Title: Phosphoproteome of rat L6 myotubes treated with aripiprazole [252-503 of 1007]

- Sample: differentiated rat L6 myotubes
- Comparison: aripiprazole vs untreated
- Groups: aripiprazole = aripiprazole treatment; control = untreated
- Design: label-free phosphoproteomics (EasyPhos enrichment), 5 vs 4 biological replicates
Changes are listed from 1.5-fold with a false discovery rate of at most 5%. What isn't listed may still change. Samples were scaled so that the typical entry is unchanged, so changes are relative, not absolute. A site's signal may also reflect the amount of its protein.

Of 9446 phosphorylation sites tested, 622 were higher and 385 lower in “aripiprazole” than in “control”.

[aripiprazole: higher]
- Tns1 S982 [F1LN42] [4.3x, 5/5 agree, q=0.006]
- Cog3 S536 [Q5XHZ8] [4.3x, 5/5 agree, q=5e-05]
- Tns1 S985 [F1LN42] [4.3x, 5/5 agree, q=0.005]
- Slc4a7 S407 [Q9R1N3] [4.3x, 5/5 agree, q=0.0008]
- Pard3 S156 [Q9Z340] [4.3x, 2/2 agree, q=0.04]
- Dst S2516 [D3ZC56] [4.2x, 4/4 agree, q=0.02]
- Slc7a6os S304 [G3V8N8] [4.2x, 5/5 agree, q=0.001]
- Carhsp1 T50 [Q9WU49] [4.2x, 5/5 agree, q=0.0005]
- Bltp3b S952 [M0R8V0] [4.2x, 5/5 agree, q=0.002]
- Tns1 S949 [F1LN42] [4.2x, 5/5 agree, q=0.0002]
- Eef2 T54 [P05197] [4.1x, 5/5 agree, q=0.0001]
- Cdk16 S118 [A0A140UHY2] [4.1x, 5/5 agree, q=0.009]
- Flnc S2625 [D3ZHA0] [4x, 5/5 agree, q=0.0005]
- Map4 S872 [Q5M7W5] [4x, 5/5 agree, q=0.005]
- Nes S1026 [P21263] [4x, 5/5 agree, q=0.04]
- Mxra7 S160 [M0RA39] [3.9x, 5/5 agree, q=0.0005]
- Git2 S482 [Q66H91] [3.9x, 5/5 agree, q=0.002]
- Sh3pxd2a S670 [D3ZMW5] [3.9x, 5/5 agree, q=0.03]
- Dtx3l S9 [D3Z8X6] [3.9x, 3/3 agree, q=0.01]
- Acaca S79 [P11497] [3.9x, 5/5 agree, q=0.0005]
- Clasp1 T1054 [A0A0G2JTD7] [3.9x, 5/5 agree, q=0.0003]
- Pik3c2a S616 [D3ZTF6] [3.9x, 5/5 agree, q=0.0002]
- Lmna S575 [P48679] [3.8x, 2/2 agree, q=0.02]
- Svil S961 [F1M155] [3.8x, 3/3 agree, q=0.03]
- Gigyf1 S858 [D3ZQJ3] [3.8x, 5/5 agree, q=0.0001]
- Fam76b S160 [D3Z8B9] [3.8x, 3/3 agree, q=0.003]
- Smcr8 S491 [D3ZJR6] [3.8x, 5/5 agree, q=4e-05]
- Rapgef1 S326 [F1M8L9] [3.8x, 5/5 agree, q=6e-05]
- Cdc42bpa S1616 [O54874] [3.8x, 5/5 agree, q=0.006]
- Ahnak S5424 [A0A0G2JUA5] [3.8x, 4/4 agree, q=0.05]
- Kif1b S1603 [O88658] [3.8x, 3/3 agree, q=0.005]
- Ythdf2 S2 [E9PU11] [3.8x, 5/5 agree, q=6e-05]
- Ythdf2 S5 [E9PU11] [3.8x, 5/5 agree, q=6e-05]
- Ulk1 S637 [D3ZMG0] [3.8x, 5/5 agree, q=0.03]
- Myo9a S1243 [Q9Z1N3] [3.7x, 5/5 agree, q=0.002]
- Dennd4a S1411 [D4A518] [3.7x, 5/5 agree, q=0.02]
- Bad S171 [O35147] [3.7x, 5/5 agree, q=0.01]
- Sqstm1 S354 [O08623] [3.6x, 5/5 agree, q=0.0006]
- Slc4a7/Slc4a10 S238 [Q9R1N3] [3.6x, 4/4 agree, q=0.0004]
- Xirp1 S558 [D4ABA9] [3.6x, 5/5 agree, q=0.0004]
- Ackr3 S347 [O89039] [3.6x, 5/5 agree, q=0.05]
- Ackr3 S350 [O89039] [3.6x, 5/5 agree, q=0.02]
- Smcr8 S488 [D3ZJR6] [3.6x, 5/5 agree, q=0.0001]
- Epb41l2 S639 [D3ZM69] [3.6x, 5/5 agree, q=0.0006]
- Srrm2 S1383 [A0A0G2K2M9] [3.5x, 5/5 agree, q=0.03]
- Cdc42bpa S1613 [O54874] [3.5x, 4/4 agree, q=0.01]
- Optn S185 [Q8R5M4] [3.5x, 4/4 agree, q=0.0008]
- Arhgef17 S231 [A0A0G2JXT9] [3.5x, 5/5 agree, q=0.0006]
- Dpf2 S142 [G3V8U3] [3.5x, 5/5 agree, q=0.002]
- Spag9 T244 [E9PSJ4] [3.4x, 3/3 agree, q=0.02]
- Rtn2 S460 [Q6WN19] [3.4x, 5/5 agree, q=0.02]
- Kif5b S945 [Q2PQA9] [3.4x, 5/5 agree, q=7e-05]
- Ppfibp2 S384 [G3V9H6] [3.4x, 5/5 agree, q=0.0004]
- Dip2b S202 [A0A0G2JY22] [3.4x, 3/3 agree, q=0.03]
- Exoc1 S493 [F1LQN9] [3.4x, 5/5 agree, q=0.01]
- Pak2 S152 [Q64303] [3.4x, 5/5 agree, q=0.0002]
- Caskin2 S874 and/or S875 [D4A9T0] [3.3x, 5/5 agree, q=0.002]
- Pak2 S197 [Q64303] [3.2x, 5/5 agree, q=0.0005]
- Camlg S147 [Q6DGG9] [3.2x, 5/5 agree, q=0.007]
- Ahnak S2499 [A0A0G2JUA5] [3.2x, 5/5 agree, q=0.04]
- Esyt2 S662 [D3ZJ32] [3.2x, 5/5 agree, q=0.004]
- Flrt2 S651 [D3ZTV3] [3.2x, 5/5 agree, q=0.0006]
- Cog3 S533 [Q5XHZ8] [3.2x, 5/5 agree, q=0.0002]
- Git2 S510 [Q66H91] [3.2x, 5/5 agree, q=0.0006]
- Stard13 S453 [D3ZU63] [3.2x, 5/5 agree, q=0.01]
- Rptor S722 [D3ZDU2] [3.2x, 5/5 agree, q=0.0006]
- Jpt1 S87 [Q6AXU6] [3.1x, 5/5 agree, q=0.02]
- CEFIP S879 [M0RD54] [3.1x, 5/5 agree, q=0.0002]
- Tns1 T1579 [F1LN42] [3x, 5/5 agree, q=0.003]
- Myl4 S33 [P17209] [3x, 4/4 agree, q=0.005]
- Pak1 S203 [P35465] [3x, 5/5 agree, q=0.004]
- Ehbp1l1 S893 [A0A0G2K6R8] [3x, 5/5 agree, q=0.001]
- Rapgef1 S329 [F1M8L9] [3x, 5/5 agree, q=0.0004]
- Stim2 S677 [D4A5X1] [2.9x, 5/5 agree, q=0.001]
- Dennd4a S1408 [D4A518] [2.9x, 5/5 agree, q=0.02]
- Filip1 S1203 [Q8K4T4] [2.9x, 4/4 agree, q=0.005]
- Ppp4r3a S662 [D4ABC4] [2.9x, 5/5 agree, q=0.05]
- Arhgef17 S234 [A0A0G2JXT9] [2.9x, 5/5 agree, q=0.0006]
- Arhgef18 S1115 [F1LT94] [2.8x, 5/5 agree, q=0.0002]
- Fam120a S415 [D4AB03] [2.8x, 5/5 agree, q=0.0004]
- Filip1 S1206 [Q8K4T4] [2.8x, 3/3 agree, q=0.01]
- Wdfy3 S1940 [A0A0G2K9M4] [2.8x, 5/5 agree, q=0.02]
- Inpp5f S909 [D3ZKG7] [2.8x, 5/5 agree, q=0.05]
- Arhgef18 S1117 [F1LT94] [2.8x, 5/5 agree, q=0.0002]
- Carhsp1 S58 [Q9WU49] [2.8x, 5/5 agree, q=0.002]

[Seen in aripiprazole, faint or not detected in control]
- Prkaa1 S517 [P54645] [4/5 replicates]
- D3Z874 S6 [5/5 replicates]
- Ubp1 S51 and/or S54 [D4A030] [5/5 replicates]
- Kif1b S1605 [O88658] [4/5 replicates]
- Basp1 S215 [Q05175] [5/5 replicates]
- Nek9 S740 [A0A0G2K8N9] [5/5 replicates]
- Slc4a7 S262 and/or S265 [Q9R1N3] [4/5 replicates]
- Ppp3ca S492 [P63329] [4/5 replicates]
- Atf6 S82 [G3V909] [4/5 replicates]
- Pan3 S42 [D4ADM2] [5/5 replicates]
- Arfip1 S44 [Q9JHU5] [4/5 replicates]
- Fbxo30 S158 [Q5XI67] [5/5 replicates]
- Lrrfip1 S92 [Q66HF9] [4/5 replicates]
- Synj2 S1142 [O55207] [4/5 replicates]
- Snx16 S299 [P57769] [5/5 replicates]
- Frs2 S445 and/or S447 [D4A244] [4/5 replicates]
- Cstf2 S522 [B4F7F1] [4/5 replicates]
- Ccdc8 T239 [P62521] [4/5 replicates]
- Rab11fip5 S1098 [A0A0G2K1W1] [4/5 replicates]
- Cdc42bpa S1635 [O54874] [5/5 replicates]
- Cdc42bpa S1632 [O54874] [5/5 replicates]
- Ube2m S28 [D3ZNQ6] [4/5 replicates]
- Slc9a1 S697 [P26431] [5/5 replicates]
- Snap29 S163 [Q9Z2P6] [4/5 replicates]
- Ahnak S4442 [A0A0G2JUA5] [5/5 replicates]
- C8h15orf39 T217 [D4A2S6] [4/5 replicates]
- Rc3h2 S980 and/or S981 [A0A0G2K9L3] [5/5 replicates]
- Spry2 S11 [Q5HZA2] [5/5 replicates]
- Rabgap1 S56 [D3ZX42] [4/5 replicates]
- Phldb1 T42 [Q63312] [4/5 replicates]
- Numa1 S1751 [F1LW91] [4/5 replicates]
- Rnf31 S447 [E9PU29] [5/5 replicates]
- Mcc S127 [A0A0G2K6G7] [4/5 replicates]
- Map3k3 S147 [B5DF98] [5/5 replicates]
- Cdk16 S120 [A0A140UHY2] [5/5 replicates]
- Stim2 S665 [D4A5X1] [5/5 replicates]
- Rab11fip5 S188 [A0A0G2K1W1] [4/5 replicates]
- Ahnak S1191 [A0A0G2JUA5] [5/5 replicates]
- Dennd4c S1337 [A0A0G2K089] [4/5 replicates]
- Pi4ka S256 [O08662] [4/5 replicates]
- Tsg101 T221 [Q6IRE4] [5/5 replicates]
- Rtn4 S412 and/or S417 [Q9JK11] [4/5 replicates]
- Optn T348 [Q8R5M4] [4/5 replicates]
- Sptbn1 S1388 [G3V6S0] [4/5 replicates]
- Ahnak2 S333 [F1LUD3] [4/5 replicates]
- Fxr1 T402 [Q5XI81] [4/5 replicates]
- Cdv3 T205 [Q5XIM5] [4/5 replicates]
- Cap2 S262 [P52481] [4/5 replicates]
- Ahnak2 S376 [F1LUD3] [4/5 replicates]
- Pxn S143 [Q66H76] [4/5 replicates]
- Cdc42bpa S1629 [O54874] [4/5 replicates]
- Arap1 S431 and/or S434 [F1LM60] [5/5 replicates]
- Fbxo30 S386 [Q5XI67] [5/5 replicates]
- Ahnak S2050 [A0A0G2JUA5] [4/5 replicates]
- C2cd2l S470 [Q5U2P5] [4/5 replicates]
- Sipa1l3 T1698 [F1LYG2] [5/5 replicates]
- Tab3 S512 [F1M1D2] [4/5 replicates]
- Znf513 S89 [Q5FWU5] [4/5 replicates]
- Plec S1720 [P30427] [4/5 replicates]
- Arhgap32 S752 [F1MAK3] [4/5 replicates]
- Anxa1 S37 [P07150] [4/5 replicates]
- Ahnak S5081 [A0A0G2JUA5] [4/5 replicates]
- Map4 T899 [Q5M7W5] [5/5 replicates]
- Golga2 S120 and/or S123 [Q62839] [4/5 replicates]
- Mcm3ap S420 [D3ZTA3] [4/5 replicates]
- Dop1a S1253 [D4A0Y2] [4/5 replicates]
- Ahnak S1032 [A0A0G2JUA5] [4/5 replicates]
- Dok1 S443 [Q4QQV2] [4/5 replicates]
- Itsn2 S226 [M0R7A6] [4/5 replicates]
- Champ1 S451 [B5DEG7] [5/5 replicates]
- Eif1 S2 [B0K008] [5/5 replicates]
- Nup205 S1165 [D4A7R3] [4/5 replicates]
- Mcm3 S702 [D3ZFP4] [4/5 replicates]
- Akap11 T742 [Q62924] [5/5 replicates]
- Mid1 T78 [P82458] [4/5 replicates]
- Golga3 S939 [A0A0G2K5A4] [5/5 replicates]
- Snd1 T239 [Q66X93] [4/5 replicates]
- Psmd4 S269 [O88321] [5/5 replicates]
- Gab1 S388 [D3ZAL7] [5/5 replicates]
- Slc25a4/Slc25a5 S42 [Q05962] [4/5 replicates]
- Eif4b S283 [Q5RKG9] [4/5 replicates]

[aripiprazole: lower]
- Ranbp9 S440 [F1LVV3] [3.1x, 2/2 agree, q=0.04]
- Tbc1d1 S621 [D4AC16] [3.1x, 3/3 agree, q=0.005]
- Lmod2 S394 [A1A5Q0] [3.1x, 5/5 agree, q=0.0001]
- Taok3 S324 [Q53UA7] [3.1x, 5/5 agree, q=0.03]
- Fsd1 S313 and/or S317 [B1H2A2] [3.1x, 2/2 agree, q=0.05]
- Cacnb1 S47 [P54283] [3.1x, 5/5 agree, q=0.004]
- Vti1b S138 [P58200] [3.1x, 4/4 agree, q=0.005]
- Pacs2 S316 and/or S319 [D3ZJG4] [3.1x, 2/2 agree, q=0.04]
- Lmod2 S398 [A1A5Q0] [3x, 5/5 agree, q=0.0001]
- Nr3c1 S527 [P06536] [3x, 5/5 agree, q=0.005]
- Cttnbp2nl S488 [D4A8X8] [3x, 5/5 agree, q=0.05]
- Alkbh5 S372 [D3ZKD3] [3x, 5/5 agree, q=0.001]
- Arfgap3 S242 [Q4KLN7] [3x, 4/4 agree, q=0.01]
- Hdac6 S940 [A0A8I6GM68] [3x, 5/5 agree, q=0.007]
- Uaca S265 [A0A0G2JT68] [2.9x, 5/5 agree, q=0.01]
- Macf1 S5334 [D3ZHV2] [2.9x, 5/5 agree, q=0.003]
- Uvrag S492 [D3ZKE1] [2.9x, 3/3 agree, q=0.003]
- Speg S2448 [Q63638] [2.9x, 4/4 agree, q=0.04]
- Sh3pxd2b S448 [D3ZAF9] [2.9x, 3/3 agree, q=0.05]
- Akap13 S2671 [F1M3G7] [2.9x, 5/5 agree, q=0.01]
- Reps1 S118 [A0A0G2JZY3] [2.9x, 4/4 agree, q=0.02]
- Gbf1 S1304 [A0A0G2K3N1] [2.9x, 5/5 agree, q=0.004]
- Bcl9l S116 [D4A0D9] [2.9x, 5/5 agree, q=0.03]
- Peak1 S820 [D4A563] [2.9x, 3/3 agree, q=0.03]
- Igf2r S2469 [G3V824] [2.9x, 5/5 agree, q=0.01]
- Arpp21 S408 [D3ZQR3] [2.8x, 5/5 agree, q=0.01]
- Eif4g1 T1218 [D4AD15] [2.8x, 4/4 agree, q=0.03]
- Camk2d S315 and/or S319 [P15791] [2.8x, 4/4 agree, q=0.005]
- Lmtk2 S1035 [D3ZBH5] [2.8x, 4/4 agree, q=0.05]
- Clasp2 S14 [Q99JD4] [2.8x, 5/5 agree, q=0.003]
- Mast2 S1621 [D3ZAR2] [2.8x, 4/4 agree, q=0.006]
- Mtcl1 T1335 [D4A5D4] [2.8x, 2/2 agree, q=0.04]
- Ehbp1l1 S934 [A0A0G2K6R8] [2.8x, 5/5 agree, q=0.002]
- Enah T437 [A0A0G2K6I4] [2.7x, 4/4 agree, q=0.002]
- Wfs1 S32 [E9PT53] [2.7x, 5/5 agree, q=0.004]
- Svil S1185 [F1M155] [2.7x, 5/5 agree, q=0.0006]
- Svil T1181 [F1M155] [2.7x, 5/5 agree, q=0.0006]
- Styxl2 T425 [D3ZRM0] [2.7x, 5/5 agree, q=0.05]
- Sin3a S277 [D3ZBP2] [2.7x, 4/4 agree, q=0.005]
- Sipa1l1 S1583 [O35412] [2.7x, 4/4 agree, q=0.009]
- Itprid2 S268 [D3ZLC3] [2.7x, 3/3 agree, q=0.02]
- Fgd6 S230 [A0A0G2K7L6] [2.7x, 5/5 agree, q=0.02]
- Erbin S886 [M0R9T2] [2.7x, 4/4 agree, q=0.03]
- Cwc22 S20 and/or S21 [D3ZEL0] [2.7x, 3/3 agree, q=0.01]
- Mustn1 T6 [Q80XX4] [2.6x, 5/5 agree, q=0.006]
- Arpp21 S416 [D3ZQR3] [2.6x, 5/5 agree, q=0.04]
- Gigyf1 S137 [D3ZQJ3] [2.6x, 5/5 agree, q=0.01]
- Itprid2 S274 [D3ZLC3] [2.6x, 3/3 agree, q=0.05]
- Ptpn12 S448 [G3V7Q4] [2.6x, 5/5 agree, q=0.006]
- R3hdm1 S1005 [F1LNT3] [2.6x, 5/5 agree, q=0.01]
- Mark3 S400 [Q8VHF0] [2.6x, 4/4 agree, q=0.02]
- Hipk3 S771 [O88850] [2.6x, 5/5 agree, q=0.007]
- Tamalin S386 [Q8R4T5] [2.6x, 3/3 agree, q=0.03]
- Mapk1 T183 [P63086] [2.6x, 5/5 agree, q=0.0005]
- Trafd1 S489 [Q99MM4] [2.6x, 5/5 agree, q=0.04]
- Mvb12a S168 [Q6P777] [2.6x, 5/5 agree, q=0.01]
- Csrp1 S81 [P47875] [2.6x, 5/5 agree, q=0.005]
- Cblb S525 [Q8K4S7] [2.6x, 5/5 agree, q=0.04]
- Cwc15 T47 [Q5BJP2] [2.6x, 4/4 agree, q=0.02]
- Dbnl S277 [Q9JHL4] [2.6x, 5/5 agree, q=0.03]
- Eif4enif1 T769 [D4ACF1] [2.5x, 5/5 agree, q=0.01]
- Gys1 S701 [A2RRU1] [2.5x, 5/5 agree, q=0.02]
- Filip1l S1045 [D4A900] [2.5x, 5/5 agree, q=0.009]
- Csrp3 S81 [P50463] [2.5x, 3/3 agree, q=0.03]
- Atg2b S280 [F1MAF8] [2.5x, 5/5 agree, q=0.001]
- Dennd4c S1043 [A0A0G2K089] [2.5x, 5/5 agree, q=0.006]
- Pdlim4 S229 [P36202] [2.5x, 5/5 agree, q=0.001]
- Uvrag S497 [D3ZKE1] [2.5x, 5/5 agree, q=0.004]
- Tbc1d4 S597 and/or S600 [D3ZGN0] [2.5x, 5/5 agree, q=0.03]
- Bckdk S33 [Q00972] [2.5x, 4/4 agree, q=0.001]
- Ppp1r12b S709 [D3ZIC4] [2.5x, 5/5 agree, q=0.003]
- Cacnb1 S44 [P54283] [2.5x, 5/5 agree, q=0.03]
- Saysd1 S22 [D3ZQ21] [2.5x, 5/5 agree, q=0.02]
- Arfgap2 S431 [Q3MID3] [2.5x, 5/5 agree, q=0.01]
- Hnrnpm/Plvap S488 [Q62826] [2.5x, 3/3 agree, q=0.01]
- Septin9 S12 [Q9QZR6] [2.5x, 5/5 agree, q=0.009]
- Asb3 S93 [A0A0G2KA67] [2.5x, 2/2 agree, q=0.03]
- Eif3c T7 [B5DFC8] [2.5x, 3/3 agree, q=0.03]
- Akt2 S474 [P47197] [2.5x, 2/2 agree, q=0.04]
- Strn4 S123 [A0A0G2JX43] [2.5x, 5/5 agree, q=0.004]
- Fam241a T12 [D4A9Y2] [2.5x, 3/3 agree, q=0.04]
- Klc2 S589 [B2GV74] [2.5x, 3/3 agree, q=0.04]
- Camlg S38 [Q6DGG9] [2.4x, 3/3 agree, q=0.02]
- Btbd8 S1561 [D4A0X3] [2.4x, 5/5 agree, q=0.02]
- Mapk1 Y185 [P63086] [2.4x, 5/5 agree, q=0.0007]
- Cacnb1 S186 [P54283] [2.4x, 5/5 agree, q=0.007]